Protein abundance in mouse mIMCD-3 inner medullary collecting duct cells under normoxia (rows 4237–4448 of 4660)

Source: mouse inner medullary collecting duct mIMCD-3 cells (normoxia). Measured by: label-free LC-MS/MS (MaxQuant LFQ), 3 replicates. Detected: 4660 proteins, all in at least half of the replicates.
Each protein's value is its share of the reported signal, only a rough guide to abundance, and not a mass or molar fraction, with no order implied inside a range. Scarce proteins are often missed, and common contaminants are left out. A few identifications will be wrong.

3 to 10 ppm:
{"gene": "Acbd6", "description": "Acyl-CoA-binding domain-containing protein 6"}
{"gene": "Adam17", "description": "Disintegrin and metalloproteinase domain-containing protein 17"}
{"gene": "Adgrg1", "description": "Adhesion G-protein coupled receptor G1"}
{"gene": "Agap3", "description": "Arf-GAP with GTPase, ANK repeat and PH domain-containing protein 3"}
{"gene": "Agpat2", "description": "1-acyl-sn-glycerol-3-phosphate acyltransferase beta"}
{"gene": "Akr1b7", "description": "Aldo-keto reductase family 1 member B7"}
{"gene": "Alg9", "description": "Alpha-1,2-mannosyltransferase ALG9"}
{"gene": "Ark2n", "description": "Protein ARK2N"}
{"gene": "Atp6v0a2", "description": "V-type proton ATPase 116 kDa subunit a 2"}
{"gene": "Avl9", "description": "Late secretory pathway protein AVL9 homolog"}
{"gene": "Bcl10", "description": "B-cell lymphoma/leukemia 10"}
{"gene": "Bles03", "description": "UPF0696 protein C11orf68 homolog"}
{"gene": "Bloc1s1", "description": "Biogenesis of lysosome-related organelles complex 1 subunit 1"}
{"gene": "Bmp2k", "description": "BMP-2-inducible protein kinase"}
{"gene": "Bud13", "description": "BUD13 homolog"}
{"gene": "Cacul1", "description": "CDK2-associated and cullin domain-containing protein 1"}
{"gene": "Ccdc186", "description": "Coiled-coil domain-containing protein 186"}
{"gene": "Ccnb2", "description": "G2/mitotic-specific cyclin-B2"}
{"gene": "Ccnk", "description": "Cyclin-K"}
{"gene": "Cdc123", "description": "Translation initiation factor eIF2 assembly protein"}
{"gene": "Cdc26", "description": "Anaphase-promoting complex subunit CDC26"}
{"gene": "Cdk2ap1", "description": "Cyclin-dependent kinase 2-associated protein 1"}
{"gene": "Chchd10", "description": "Coiled-coil-helix-coiled-coil-helix domain containing 10"}
{"gene": "Chd8", "description": "Chromodomain-helicase-DNA-binding protein 8"}
{"gene": "Chmp3", "description": "Charged multivesicular body protein 3"}
{"gene": "Chtf8", "description": "Chromosome transmission fidelity protein 8 homolog"}
{"gene": "Clcn3", "description": "H(+)/Cl(-) exchange transporter 3"}
{"gene": "Clcn7", "description": "H(+)/Cl(-) exchange transporter 7"}
{"gene": "Clp1", "description": "Polyribonucleotide 5'-hydroxyl-kinase Clp1"}
{"gene": "Csf1", "description": "Macrophage colony-stimulating factor 1"}
{"gene": "Ctbs", "description": "Di-N-acetylchitobiase"}
{"gene": "Cul7", "description": "Cullin-7"}
{"gene": "D030056L22Rik", "description": "Uncharacterized protein C9orf40 homolog"}
{"gene": "Daxx", "description": "Death domain-associated protein 6"}
{"gene": "Dcaf5", "description": "DDB1- and CUL4-associated factor 5"}
{"gene": "Dgke", "description": "Diacylglycerol kinase epsilon"}
{"gene": "Dhps", "description": "Deoxyhypusine synthase"}
{"gene": "Dlg3", "description": "Disks large homolog 3"}
{"gene": "Dmxl1", "description": "DmX-like protein 1"}
{"gene": "Dpm3", "description": "Dolichol-phosphate mannosyltransferase subunit 3"}
{"gene": "Dusp12", "description": "Dual specificity protein phosphatase 12"}
{"gene": "Ecd", "description": "Protein ecdysoneless homolog"}
{"gene": "Enpep", "description": "Glutamyl aminopeptidase"}
{"gene": "Ergic3", "description": "Endoplasmic reticulum-Golgi intermediate compartment protein 3"}
{"gene": "Evpl", "description": "Envoplakin"}
{"gene": "Fahd1", "description": "Oxaloacetate tautomerase FAHD1, mitochondrial"}
{"gene": "Fam185a", "description": "Protein FAM185A"}
{"gene": "Fbxl20", "description": "F-box/LRR-repeat protein 20"}
{"gene": "Fbxo6", "description": "F-box only protein 6"}
{"gene": "Fiz1", "description": "Flt3-interacting zinc finger protein 1"}
{"gene": "Flad1", "description": "FAD synthase"}
{"gene": "Fmn1", "description": "Formin-1"}
{"gene": "Fv1", "description": "Friend virus susceptibility protein 1"}
{"gene": "Gabpb2", "description": "GA-binding protein subunit beta-2"}
{"gene": "Gins2", "description": "DNA replication complex GINS protein PSF2"}
{"gene": "Gle1", "description": "mRNA export factor GLE1"}
{"gene": "Gnpnat1", "description": "Glucosamine 6-phosphate N-acetyltransferase"}
{"gene": "Golga4", "description": "Golgin subfamily A member 4"}
{"gene": "Gon7", "description": "EKC/KEOPS complex subunit GON7"}
{"gene": "Gopc", "description": "Golgi-associated PDZ and coiled-coil motif-containing protein"}
{"gene": "Gpc4", "description": "Glypican-4"}
{"gene": "Gtf2a1", "description": "Transcription initiation factor IIA subunit 1"}
{"gene": "Guf1", "description": "Translation factor Guf1, mitochondrial"}
{"gene": "Hebp2", "description": "Heme-binding protein 2"}
{"gene": "Hectd3", "description": "E3 ubiquitin-protein ligase HECTD3"}
{"gene": "Helb", "description": "DNA helicase B"}
{"gene": "Helz", "description": "Probable helicase with zinc finger domain"}
{"gene": "Hira", "description": "Protein HIRA"}
{"gene": "Hjurp", "description": "Holliday junction recognition protein"}
{"gene": "Hpcal1/Hpca", "description": "Hippocalcin-like protein 1"}
{"gene": "Ift20", "description": "Intraflagellar transport protein 20 homolog"}
{"gene": "Impa2", "description": "Inositol monophosphatase 2"}
{"gene": "Ints8", "description": "Integrator complex subunit 8"}
{"gene": "Irf9", "description": "Interferon regulatory factor 9"}
{"gene": "Isca1", "description": "Iron-sulfur cluster assembly 1 homolog, mitochondrial"}
{"gene": "Itfg1", "description": "T-cell immunomodulatory protein"}
{"gene": "Jagn1", "description": "Protein jagunal homolog 1"}
{"gene": "Kansl2", "description": "KAT8 regulatory NSL complex subunit 2"}
{"gene": "Kmt2d", "description": "Histone-lysine N-methyltransferase 2D"}
{"gene": "Knl1", "description": "Outer kinetochore KNL1 complex subunit KNL1"}
{"gene": "Lclat1", "description": "Lysocardiolipin acyltransferase 1"}
{"gene": "Lcor", "description": "Ligand dependent nuclear receptor corepressor"}
{"gene": "Limk2", "description": "LIM domain kinase 2"}
{"gene": "Lmbrd2", "description": "G-protein coupled receptor-associated protein LMBRD2"}
{"gene": "Lonp2", "description": "Lon protease homolog 2, peroxisomal"}
{"gene": "Lpcat4", "description": "Lysophospholipid acyltransferase LPCAT4"}
{"gene": "Lrrc1", "description": "Leucine-rich repeat-containing protein 1"}
{"gene": "Lrrc57", "description": "Leucine-rich repeat-containing protein 57"}
{"gene": "Maip1", "description": "m-AAA protease-interacting protein 1, mitochondrial"}
{"gene": "Malsu1", "description": "Mitochondrial assembly of ribosomal large subunit protein 1"}
{"gene": "Maob", "description": "Amine oxidase [flavin-containing] B"}
{"gene": "Map1lc3a", "description": "Microtubule-associated protein 1 light chain 3 alpha"}
{"gene": "Mark3", "description": "MAP/microtubule affinity-regulating kinase 3"}
{"gene": "Mau2", "description": "MAU2 chromatid cohesion factor homolog"}
{"gene": "Mea1", "description": "Male-enhanced antigen 1"}
{"gene": "Mettl14", "description": "N(6)-adenosine-methyltransferase non-catalytic subunit METTL14"}
{"gene": "Mga", "description": "MAX gene-associated protein"}
{"gene": "Mon2", "description": "Protein MON2 homolog"}
{"gene": "Mpv17", "description": "Mitochondrial inner membrane protein Mpv17"}
{"gene": "Mrm1", "description": "rRNA methyltransferase 1, mitochondrial"}
{"gene": "Mtg1", "description": "Mitochondrial ribosome-associated GTPase 1"}
{"gene": "Mtmr3", "description": "Phosphatidylinositol-3,5-bisphosphate 3-phosphatase MTMR3"}
{"gene": "Mtres1", "description": "Mitochondrial transcription rescue factor 1"}
{"gene": "Myo5c", "description": "Unconventional myosin-Va"}
{"gene": "Ncam1", "description": "Neural cell adhesion molecule 1"}
{"gene": "Ncstn", "description": "Nicastrin"}
{"gene": "Nde1/Ndel1", "description": "Nuclear distribution protein nudE homolog 1"}
{"gene": "Neurl4", "description": "Neuralized-like protein 4"}
{"gene": "Nfrkb", "description": "Nuclear factor related to kappa-B-binding protein"}
{"gene": "Nme3", "description": "Nucleoside diphosphate kinase 3"}
{"gene": "Npc2", "description": "NPC intracellular cholesterol transporter 2"}
{"gene": "Nr2c2", "description": "Nuclear receptor subfamily 2 group C member 2"}
{"gene": "Nt5c3a", "description": "Cytosolic 5'-nucleotidase 3A"}
{"gene": "Nxn", "description": "Nucleoredoxin"}
{"gene": "Ovca2", "description": "Esterase OVCA2"}
{"gene": "Pank2", "description": "Pantothenate kinase 2, mitochondrial"}
{"gene": "Parg", "description": "Poly(ADP-ribose) glycohydrolase"}
{"gene": "Parp10", "description": "Protein mono-ADP-ribosyltransferase PARP10"}
{"gene": "Pcgf2", "description": "Polycomb group RING finger protein 2"}
{"gene": "Pdf", "description": "Peptide deformylase, mitochondrial"}
{"gene": "Pdrg1", "description": "p53 and DNA damage-regulated protein 1"}
{"gene": "Pex19", "description": "Peroxisomal biogenesis factor 19"}
{"gene": "Pfdn4", "description": "Prefoldin subunit 4"}
{"gene": "Phrf1", "description": "PHD and RING finger domain-containing protein 1"}
{"gene": "Pi4ka", "description": "Phosphatidylinositol 4-kinase alpha"}
{"gene": "Pisd", "description": "Phosphatidylserine decarboxylase proenzyme, mitochondrial"}
{"gene": "Pkd2", "description": "Polycystin-2"}
{"gene": "Pkn1", "description": "Serine/threonine-protein kinase N1"}
{"gene": "Pla2g4a", "description": "Cytosolic phospholipase A2"}
{"gene": "Plxna1", "description": "Plexin-A1"}
{"gene": "Pnisr", "description": "Arginine/serine-rich protein PNISR"}
{"gene": "Polr3a", "description": "DNA-directed RNA polymerase"}
{"gene": "Polr3c", "description": "DNA-directed RNA polymerase III subunit RPC3"}
{"gene": "Pop4", "description": "Ribonuclease P protein subunit p29"}
{"gene": "Ppp2cb", "description": "Serine/threonine-protein phosphatase 2A catalytic subunit beta isoform"}
{"gene": "Prpf39", "description": "Pre-mRNA-processing factor 39"}
{"gene": "Ptcd1", "description": "Pentatricopeptide repeat-containing protein 1, mitochondrial"}
{"gene": "Ptpn21", "description": "Tyrosine-protein phosphatase non-receptor type 21"}
{"gene": "Ptpra", "description": "Receptor-type tyrosine-protein phosphatase alpha"}
{"gene": "Q9D7E4", "description": "UPF0449 protein C19orf25 homolog"}
{"gene": "Rab22a", "description": "Ras-related protein Rab-22A"}
{"gene": "Rab24", "description": "Ras-related protein Rab-24"}
{"gene": "Rab2b", "description": "Ras-related protein Rab-2B"}
{"gene": "Rabl6", "description": "Rab-like protein 6"}
{"gene": "Raf1", "description": "RAF proto-oncogene serine/threonine-protein kinase"}
{"gene": "Rars2", "description": "Probable arginine--tRNA ligase, mitochondrial"}
{"gene": "Rbbp9", "description": "Serine hydrolase RBBP9"}
{"gene": "Rbm45", "description": "RNA-binding protein 45"}
{"gene": "Rbm4b", "description": "RNA-binding protein 4B"}
{"gene": "Repin1", "description": "DNA-binding protein REPIN1"}
{"gene": "Rfk", "description": "Riboflavin kinase"}
{"gene": "Rhod", "description": "Rho-related GTP-binding protein RhoD"}
{"gene": "Rpp21", "description": "Ribonuclease P protein subunit p21"}
{"gene": "Rptor", "description": "Regulatory-associated protein of mTOR"}
{"gene": "Rragc/Rragd", "description": "Ras-related GTP-binding protein C"}
{"gene": "Saal1", "description": "Protein SAAL1"}
{"gene": "Sap30l", "description": "Histone deacetylase complex subunit SAP30L"}
{"gene": "Sbf1", "description": "Myotubularin-related protein 5"}
{"gene": "Scel", "description": "Sciellin"}
{"gene": "Scnm1", "description": "Sodium channel modifier 1"}
{"gene": "Sdcbp", "description": "Syntenin-1"}
{"gene": "Sec14l2", "description": "SEC14-like protein 2"}
{"gene": "Sec22a", "description": "Vesicle-trafficking protein SEC22a"}
{"gene": "Setd2", "description": "Histone-lysine N-methyltransferase SETD2"}
{"gene": "Setd7", "description": "Histone-lysine N-methyltransferase SETD7"}
{"gene": "Sgf29", "description": "SAGA-associated factor 29"}
{"gene": "Sh3d19", "description": "SH3 domain-containing protein 19"}
{"gene": "Skt", "description": "Sickle tail protein"}
{"gene": "Snrnp27", "description": "U4/U6.U5 small nuclear ribonucleoprotein 27 kDa protein"}
{"gene": "Snta1", "description": "Alpha-1-syntrophin"}
{"gene": "Sorbs1", "description": "Sorbin and SH3 domain-containing protein 1"}
{"gene": "Sparc", "description": "SPARC"}
{"gene": "Spry1", "description": "Protein sprouty homolog 1"}
{"gene": "Srfbp1", "description": "Serum response factor-binding protein 1"}
{"gene": "Stambp", "description": "STAM-binding protein"}
{"gene": "Stambpl1", "description": "AMSH-like protease"}
{"gene": "Surf1", "description": "Surfeit locus protein 1"}
{"gene": "Syne3", "description": "Nesprin-3"}
{"gene": "Taf2", "description": "Transcription initiation factor TFIID subunit 2"}
{"gene": "Taf8", "description": "Transcription initiation factor TFIID subunit 8"}
{"gene": "Taok3", "description": "Serine/threonine-protein kinase TAO3"}
{"gene": "Tdg", "description": "G/T mismatch-specific thymine DNA glycosylase"}
{"gene": "Thap11", "description": "THAP domain-containing protein 11"}
{"gene": "Thg1l", "description": "Probable tRNA(His) guanylyltransferase"}
{"gene": "Tjap1", "description": "Tight junction-associated protein 1"}
{"gene": "Tns2", "description": "Tensin-2"}
{"gene": "Topbp1", "description": "DNA topoisomerase 2-binding protein 1"}
{"gene": "Tprn", "description": "Taperin"}
{"gene": "Tradd", "description": "Tumor necrosis factor receptor type 1-associated DEATH domain protein"}
{"gene": "Traf2", "description": "TNF receptor-associated factor 2"}
{"gene": "Trappc2l", "description": "Trafficking protein particle complex subunit 2-like protein"}
{"gene": "Trmt13", "description": "tRNA:m(4)X modification enzyme TRM13 homolog"}
{"gene": "Ttc4", "description": "Tetratricopeptide repeat protein 4"}
{"gene": "Ttc5", "description": "Tetratricopeptide repeat protein 5"}
{"gene": "Txndc15", "description": "Thioredoxin domain-containing protein 15"}
{"gene": "Txnip", "description": "Thioredoxin-interacting protein"}
{"gene": "Txnl4a", "description": "Thioredoxin-like protein 4A"}
{"gene": "Ube2s", "description": "Ubiquitin-conjugating enzyme E2 S"}
{"gene": "Uqcc3", "description": "Ubiquinol-cytochrome-c reductase complex assembly factor 3"}
{"gene": "Usp24", "description": "Ubiquitin carboxyl-terminal hydrolase 24"}
{"gene": "Usp6nl", "description": "USP6 N-terminal-like protein"}
{"gene": "Vangl1", "description": "Vang-like protein 1"}
{"gene": "Vars2", "description": "Valine--tRNA ligase, mitochondrial"}
{"gene": "Vcam1", "description": "Vascular cell adhesion protein 1"}
{"gene": "Virma", "description": "Protein virilizer homolog"}
{"gene": "Vrk3", "description": "Serine/threonine-protein kinase VRK3"}
{"gene": "Washc3", "description": "WASH complex subunit 3"}
{"gene": "Wdr13", "description": "WD repeat-containing protein 13"}
{"gene": "Wdr91", "description": "WD repeat-containing protein 91"}
{"gene": "Wls", "description": "Protein wntless homolog"}
{"gene": "Yju2", "description": "Splicing factor YJU2"}
{"gene": "Zfp869", "description": "Zinc finger protein 869"}